Serine beta-lactamase-like protein LACTB, mitochondrial (LACTB), Homo sapiens [P83111] (entries 1 to 255 of 765)

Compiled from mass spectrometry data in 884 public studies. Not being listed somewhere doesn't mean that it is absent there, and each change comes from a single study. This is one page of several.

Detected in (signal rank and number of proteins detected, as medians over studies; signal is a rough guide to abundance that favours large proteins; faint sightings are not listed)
right atrial appendage — no. 130 of 3900 (1 study)
valve interstitial cells — no. 300 of 7600 (1 study)
type 2 skeletal muscle fibers — no. 160 of 1900 (1 study)
mature monocyte-derived dendritic cells — no. 250 of 3800 (1 study)
bone marrow-derived mesenchymal stromal cells — no. 120 of 650 (1 study)
mature monocyte-derived dendritic cells (Homo sapiens with human herpesvirus 2) — no. 310 of 3800 (1 study)
type 1 skeletal muscle fibers — no. 230 of 1900 (1 study)
monocyte-derived mature dendritic cells — no. 340 of 3900 (1 study)
monocyte-derived mature dendritic cells (Homo sapiens with Human alphaherpesvirus 1) — no. 360 of 3900 (1 study)
circulating osteoprogenitor cells — no. 310 of 2900 (1 study)
monocyte-derived mature dendritic cells (Homo sapiens with Human alphaherpesvirus 2) — no. 360 of 3900 (1 study)
mature monocyte-derived dendritic cells (Homo sapiens with human herpesvirus 1) — no. 360 of 3800 (1 study)
monocyte-derived macrophages — no. 410 of 3900 (10 studies, middle half 300 to 700)
osteoblasts — no. 580 of 7100 (1 study)
iPSC-derived microglia — no. 510 of 4800 (4 studies, 370 to 830)
macrophages — no. 460 of 3600 (2 studies, 460 to 470)
monocytes (Homo sapiens with Zika virus) — no. 420 of 2800 (1 study)
microglia — no. 680 of 7200 (1 study)
proximal tubular epithelial cells — no. 700 of 6400 (1 study)
iPSC-derived cardioids — no. 610 of 4600 (1 study)
carotid atherosclerotic plaque — no. 600 of 4400 (1 study)
hepatic stellate cells — no. 760 of 6400 (1 study)
astrocytes (Homo sapiens with Human immunodeficiency virus 1 with Severe acute respiratory syndrome coronavirus 2) — no. 740 of 5600 (1 study)
cultured adipocytes — no. 770 of 6000 (1 study)
sonicate fluid — no. 520 of 2700 (1 study)
SK-HEP-1 cells — no. 610 of 3600 (1 study)
liver spheroids — no. 640 of 3700 (2 studies, 560 to 730)
astrocytes — no. 800 of 5600 (1 study)
liver microtissues — no. 390 of 1300 (1 study)
kidney tubular epithelial cells — no. 1000 of 9200 (1 study)
astrocytes (Homo sapiens with Severe acute respiratory syndrome coronavirus 2) — no. 810 of 5600 (1 study)
skin-derived mast cells — no. 710 of 4100 (1 study)
pericytes — no. 900 of 6500 (1 study)
tumor-associated macrophages — no. 770 of 4700 (2 studies, 490 to 1100)
lung microvascular endothelial cells — no. 770 of 4600 (1 study)
hepatocytes — no. 680 of 3500 (7 studies, 530 to 1300)
occipital artery — no. 740 of 4200 (1 study)
pleura — no. 850 of 5500 (1 study)
soleus muscle — no. 820 of 4700 (2 studies, 540 to 1100)
metastatic pancreatic ductal adenocarcinoma tumor — no. 1000 of 7000 (1 study)
left ventricle — no. 880 of 5000 (5 studies, 600 to 2000)
skeletal muscle fibers — no. 580 of 2200 (7 studies, 500 to 940)
liver — no. 860 of 4700 (21 studies, middle half 740 to 1300)
myospheres — no. 630 of 2500 (1 study)
N/TERT-1 keratinocytes — no. 1100 of 6900 (1 study)
RCC4 cells — no. 1000 of 6300 (1 study)
SNU-423 cells — no. 1100 of 6600 (1 study)
interventricular septum — no. 970 of 5400 (1 study)
left atrium — no. 970 of 5300 (1 study)
heart left ventricle — no. 740 of 3100 (5 studies, 650 to 1100)
A549 cells (Homo sapiens with Human adenovirus C serotype 5) — no. 1000 of 5600 (1 study)
dermal microvascular endothelial cells — no. 1100 of 6500 (1 study)
left ventricle myocardium — no. 730 of 2700 (2 studies, 630 to 830)
HLE-B3 cells — no. 960 of 4600 (1 study)
RPE1 cells — no. 1000 of 5100 (2 studies, 900 to 1100)
iPSC-derived macrophages — no. 950 of 4500 (4 studies, 370 to 1700)
KGN cells — no. 910 of 4100 (3 studies, 880 to 1800)
primary hepatocytes — no. 1000 of 4900 (3 studies, 850 to 1000)
A549 cells (Homo sapiens with Influenza A virus) — no. 1200 of 7100 (4 studies, 1100 to 2100)
hepatocyte spheroids — no. 840 of 3200 (3 studies, 630 to 1100)
bile duct — no. 1000 of 4600 (1 study)
right atrium — no. 1100 of 5200 (2 studies, 1000 to 1100)
cytotrophoblast progenitor cells — no. 810 of 2900 (1 study)
pancreatic tumor — no. 1300 of 7600 (3 studies, 1000 to 2500)
muscle-tendon tissue — no. 840 of 3000 (1 study)
adrenal medulla — no. 780 of 2400 (1 study)
jejunal enterocytes — no. 1200 of 6200 (1 study)
EA.hy926 cells — no. 1400 of 7900 (2 studies, 1200 to 1700)
HepaRG cells — no. 760 of 2200 (3 studies, 600 to 770)
adrenal gland — no. 1300 of 6300 (3 studies, 360 to 2800)
acute myeloid leukemia cells — no. 1100 of 4300 (1 study)
SaOS-2 cells — no. 1200 of 5400 (2 studies)
skeletal muscle — no. 760 of 2100 (17 studies, middle half 590 to 900)
pericytes (Homo sapiens with Human immunodeficiency virus 1 with Severe acute respiratory syndrome coronavirus 2) — no. 1300 of 6500 (1 study)
KM12L4a cells — no. 1300 of 5600 (1 study)
THP-1 macrophages (Homo sapiens with Vaccinia virus) — no. 1400 of 7200 (1 study)
pericytes (Homo sapiens with Severe acute respiratory syndrome coronavirus 2) — no. 1400 of 6500 (1 study)
foreskin fibroblasts — no. 1200 of 4900 (2 studies, 1000 to 1300)
Huh7 cells (Homo sapiens with Severe acute respiratory syndrome coronavirus 2) — no. 1500 of 7600 (1 study)
intermediate monocytes — no. 1100 of 4100 (1 study)
monocyte-derived dendritic cells — no. 780 of 2100 (1 study)
THP-1 macrophages — no. 1200 of 4800 (9 studies, middle half 1100 to 1600)
heart — no. 950 of 3100 (4 studies, 780 to 1700)
synovial fibroblasts — no. 1300 of 6000 (1 study)
hCMEC/D3 cells — no. 1300 of 5500 (2 studies, 1200 to 1400)
Huh7 cells (Homo sapiens with SARS coronavirus) — no. 1400 of 6500 (1 study)
SGBS preadipocytes — no. 890 of 2600 (1 study)
temporal artery — no. 1100 of 4200 (1 study)
skin mast cells — no. 950 of 2900 (1 study)
dermal lymphatic endothelial cells — no. 1200 of 4600 (1 study)
A549 cells — no. 1400 of 6300 (26 studies, middle half 1100 to 2000)
liver sinusoidal endothelial cells — no. 1500 of 6800 (1 study)
peripheral blood mononuclear cells — no. 1400 of 5900 (5 studies, 670 to 2900)
TIG-3 cells — no. 1500 of 6700 (1 study)
U251 cells — no. 1300 of 5400 (3 studies, 1100 to 5200)
cholangiocytes — no. 1600 of 7500 (1 study)
kidney — no. 1200 of 3900 (5 studies, 900 to 1500)
GAMG cells — no. 1600 of 7000 (2 studies, 1000 to 2100)
3D bone model — no. 1100 of 3300 (1 study)
kidney tubulointerstitium — no. 1600 of 6800 (1 study)
adipose tissue mast cells — no. 1000 of 3000 (1 study)
bone marrow mesenchymal stem cells — no. 1400 of 5500 (2 studies, 1300 to 1500)
COR-L24 cells — no. 1800 of 8500 (1 study)
synovial membrane — no. 1600 of 7000 (1 study)
MCF7 and T47D cells — no. 1700 of 7400 (1 study)
right ventricle myocardium — no. 1000 of 2600 (1 study)
renal proximal tubular epithelial cells — no. 1700 of 7500 (1 study)
IMR-90 cells — no. 1700 of 7500 (1 study)
melanoma — no. 1700 of 7300 (1 study)
A549 cells (Homo sapiens with Simian adenovirus Y25 with Severe acute respiratory syndrome coronavirus 2) — no. 1600 of 6400 (1 study)
amniotic fluid cells — no. 1000 of 2700 (1 study)
ovarian clear cell carcinoma cells — no. 1600 of 6100 (1 study)
ML-2 cells — no. 1500 of 5800 (1 study)
cardiac fibroblasts — no. 1100 of 3200 (2 studies, 540 to 1800)
2-cell embryo — no. 1600 of 6100 (1 study)
placenta barrier model — no. 1700 of 7000 (1 study)
bronchoalveolar lavage fluid — no. 1400 of 4600 (1 study)
peripheral blood AML blasts — no. 1500 of 5500 (1 study)
kidney cortex — no. 1400 of 4600 (2 studies, 1400 to 1500)
renal proximal tubular epithelial cells (Homo sapiens with BK polyomavirus) — no. 1800 of 7500 (1 study)
JHOC-5 cells — no. 1800 of 6900 (2 studies, 1500 to 2000)
B cells — no. 1400 of 4400 (2 studies, 1200 to 1600)
iPSC-derived endothelial cells — no. 1700 of 6700 (1 study)
Hep3B2.1-7 cells — no. 1700 of 6600 (1 study)
dermal fibroblasts — no. 1600 of 5700 (9 studies, middle half 1300 to 2100)
Huh7 cells (Homo sapiens with MERS coronavirus) — no. 1800 of 6900 (1 study)
A549-hACE2 cells — no. 1700 of 6700 (1 study)
1BR3-hTERT cells — no. 1800 of 7400 (1 study)
BT-20 cells — no. 1900 of 8100 (1 study)
ES-2 cells — no. 1500 of 4800 (1 study)
cancer-associated fibroblasts — no. 1800 of 6700 (2 studies, 800 to 2700)
HaCaT cells (Homo sapiens with Human alphaherpesvirus 1) — no. 1600 of 5800 (1 study)
MRC-5 cells — no. 1500 of 4700 (2 studies, 850 to 2100)
pancreatic tumor epithelium — no. 1200 of 3200 (1 study)
LNCaP cells — no. 1700 of 6300 (5 studies, 870 to 2200)
coronary artery smooth muscle cells — no. 1300 of 3600 (2 studies)
LM2 cells — no. 1900 of 7400 (1 study)
liver metastasis — no. 1900 of 7000 (1 study)
osteosarcoma cells — no. 1900 of 7100 (1 study)
U-87 MG cells — no. 1600 of 5200 (4 studies, 1300 to 2600)
organotypic epidermis — no. 1800 of 6700 (1 study)
ARPE-19 cells — no. 1800 of 6600 (2 studies, 990 to 2600)
A549-hACE2 cells (Homo sapiens with Severe acute respiratory syndrome coronavirus 2) — no. 1800 of 6700 (1 study)
nasal mucosa — no. 1400 of 4000 (1 study)
AML cells — no. 1700 of 5800 (2 studies, 1300 to 2100)
Huh7 cells — no. 1900 of 7500 (8 studies, middle half 1200 to 2600)
Tig120 fibroblasts — no. 1300 of 3500 (1 study)
mesenchymal stem cells — no. 1600 of 4800 (4 studies, 800 to 2600)
HFFF2 cells — no. 1800 of 6700 (1 study)
HCCLM3 cells — no. 1700 of 5800 (1 study)
ACHN cells — no. 1300 of 3400 (1 study)
monocytes — no. 1200 of 2900 (4 studies, 320 to 2200)
DAOY cells — no. 1800 of 5900 (2 studies, 880 to 2600)
AML blasts — no. 1700 of 5800 (2 studies, 1500 to 1900)
myoblasts (Homo sapiens with Zika virus) — no. 1300 of 3300 (1 study)
C3A cells — no. 1400 of 3400 (1 study)
myoblasts — no. 1300 of 3400 (1 study)
giant cell tumor of bone cells — no. 2000 of 7000 (1 study)
LX-2 cells — no. 2000 of 7300 (2 studies, 1200 to 2800)
A549 cells (Homo sapiens with Influenza B virus) — no. 1700 of 5300 (1 study)
induced regulatory T cells — no. 1400 of 3500 (1 study)
H226 cells — no. 1300 of 3100 (1 study)
KM12C cells — no. 1900 of 6800 (1 study)
granulosa cells — no. 1500 of 4000 (4 studies, 1300 to 1900)
iPSC-derived cardiomyocytes — no. 1800 of 6000 (7 studies, 1200 to 4400)
WI-38 cells — no. 1200 of 2500 (1 study)
HT-1080 cells — no. 1900 of 6600 (4 studies, 1200 to 2500)
LPS141 cells — no. 2000 of 6600 (1 study)
HFF-1 cells (Homo sapiens with Human betaherpesvirus 5) — no. 1700 of 5100 (1 study)
THP-1 cells (Homo sapiens with Mycobacterium marinum) — no. 1300 of 3100 (1 study)
left atrial appendage — no. 1100 of 2200 (1 study)
low-grade serous ovarian carcinoma cell lines — no. 1800 of 5500 (1 study)
MDA-MB-435 cells — no. 1100 of 2000 (1 study)
jejunal mucosa — no. 1900 of 6400 (1 study)
ileum — no. 1400 of 3500 (1 study)
1321N1 cells — no. 2500 of 11000 (1 study)
lung adenocarcinoma cells — no. 2000 of 7100 (2 studies, 1400 to 2800)
naive B cells — no. 1400 of 3300 (2 studies, 1300 to 1500)
Hs 578T cells — no. 1800 of 5600 (2 studies, 1300 to 2400)
peripheral blood leukemia cells — no. 1800 of 5600 (3 studies, 1600 to 2000)
AMO-1 cells — no. 1800 of 5300 (1 study)
fibroblasts — no. 2000 of 6800 (5 studies, 710 to 3200)
cervical squamous cell carcinoma cells — no. 2000 of 6300 (1 study)
keratinocytes — no. 1500 of 3800 (3 studies, 1000 to 2300)
lymphoblastoid cells — no. 1500 of 3600 (2 studies, 1200 to 1800)
glioblastoma cells — no. 2100 of 7200 (3 studies, 1000 to 3500)
memory T cells — no. 1900 of 5500 (1 study)
patient-derived tumoroids — no. 2000 of 6600 (1 study)
KM12 cells — no. 1900 of 5500 (2 studies, 1000 to 2700)
myotubes — no. 1500 of 3700 (2 studies, 1400 to 1600)
podocytes — no. 1300 of 2700 (2 studies, 960 to 1700)
HepAD38 cells — no. 1700 of 4400 (1 study)
IGROV1 cells — no. 1800 of 5200 (1 study)
meibomian gland carcinoma cells — no. 1600 of 3800 (1 study)
urinary bladder — no. 1700 of 4600 (1 study)
DKFZ-BT66 cells — no. 1900 of 5700 (1 study)
induced hepatocytes — no. 2000 of 5900 (1 study)
A549-ACE2 cells (Homo sapiens with Severe acute respiratory syndrome coronavirus 2) — no. 2000 of 6000 (2 studies, 1100 to 2800)
SUM159PT cells — no. 1900 of 5600 (5 studies, 1800 to 3100)
HUVEC — no. 2000 of 6300 (6 studies, 1100 to 3600)
MCF-7 cells — no. 2000 of 6100 (20 studies, middle half 1600 to 2800)
C-28/I2 cells — no. 1600 of 3800 (1 study)
A549-ACE2 cells — no. 2000 of 6000 (2 studies, 1200 to 2900)
H1792 cells — no. 1400 of 2900 (1 study)
choroid plexus organoids — no. 2100 of 6300 (1 study)
hippocampal graft (Homo sapiens with Mus musculus) — no. 2300 of 7600 (1 study)
fibroblasts (Homo sapiens with human cytomegalovirus) — no. 2100 of 6600 (1 study)
HFFF-TERT fibroblasts — no. 2200 of 6900 (2 studies, 2000 to 2400)
SU.86.86 cells — no. 2300 of 7900 (1 study)
skeletal muscle myotubes — no. 1500 of 3400 (2 studies, 1400 to 1700)
oocytes — no. 1200 of 1900 (1 study)
TEX cells — no. 2200 of 6800 (1 study)
SCaBER cells — no. 1900 of 5400 (1 study)
blood outgrowth endothelial cells — no. 2400 of 8300 (1 study)
germinal vesicle oocytes — no. 2100 of 6000 (1 study)
Capan-2 cells — no. 1900 of 4900 (1 study)
urothelial cells — no. 2300 of 7500 (1 study)
MKN45 cells — no. 1300 of 2400 (1 study)
pancreatic stroma — no. 1200 of 2000 (1 study)
fibroblasts (Homo sapiens with Human betaherpesvirus 5) — no. 2200 of 6900 (1 study)
hTERT RPE-1 cells — no. 2300 of 7100 (3 studies, 1900 to 2500)
colon goblet cells — no. 2200 of 6800 (1 study)
AsPC-1 cells — no. 2200 of 6700 (1 study)
293T cells (Homo sapiens with Severe acute respiratory syndrome coronavirus 2) — no. 2300 of 7600 (1 study)
U937 cells — no. 2000 of 5400 (6 studies, 1400 to 2500)
293T cells — no. 2300 of 7600 (1 study)
HFFF-TERT fibroblasts (Homo sapiens with Vaccinia virus) — no. 2300 of 6900 (2 studies, 2000 to 2500)
urothelial cells (Homo sapiens with BK polyomavirus) — no. 2400 of 7500 (1 study)
AC16 cells — no. 2200 of 6500 (2 studies)
U2OS cells — no. 2000 of 5200 (18 studies, middle half 1600 to 2400)
lung — no. 2100 of 5800 (5 studies, 1400 to 3600)
HFE145 cells — no. 1300 of 2400 (1 study)
OECM-1 cells — no. 2300 of 6700 (1 study)
leukemic stem/progenitor cells — no. 2400 of 7800 (1 study)
RPMI-8226 cells — no. 2200 of 6200 (2 studies, 2100 to 2200)
CD4+CCR6+ T cells — no. 2000 of 5000 (1 study)
U1 cells (Homo sapiens with Human immunodeficiency virus 1) — no. 2200 of 6400 (1 study)
HFF-1 cells — no. 2000 of 5400 (3 studies, 1800 to 2400)
DKFZ-BT40 cells — no. 2100 of 5600 (1 study)
CD4+ T cells — no. 2400 of 7700 (2 studies, 1200 to 3700)
exocrine pancreas parenchyma — no. 1400 of 2500 (1 study)
MFM223 and MDA-MB-231 cells — no. 2300 of 6900 (1 study)
cardiac endothelial cells — no. 2600 of 8400 (1 study)
QH cells — no. 1700 of 3500 (1 study)
HFFF2 cells (Homo sapiens with Human betaherpesvirus 5) — no. 2300 of 6800 (1 study)
H4 cells — no. 2000 of 5100 (1 study)
myocardium — no. 1500 of 2800 (1 study)
CD4+ CAR-T cells — no. 2000 of 5100 (1 study)
brown adipocytes — no. 1600 of 3100 (1 study)
iPSC-derived astrocytes — no. 2300 of 6800 (4 studies, 1800 to 4400)
endothelial cells — no. 1900 of 4300 (1 study)
bronchial epithelial cells (Homo sapiens with Severe acute respiratory syndrome-related coronavirus) — no. 2100 of 5400 (1 study)
A549 cells (Homo sapiens with Severe acute respiratory syndrome coronavirus 2) — no. 1900 of 4500 (3 studies, 800 to 2100)
MOLM-13 cells — no. 2500 of 7600 (2 studies, 2400 to 2500)
liver endothelial cells — no. 2600 of 8400 (1 study)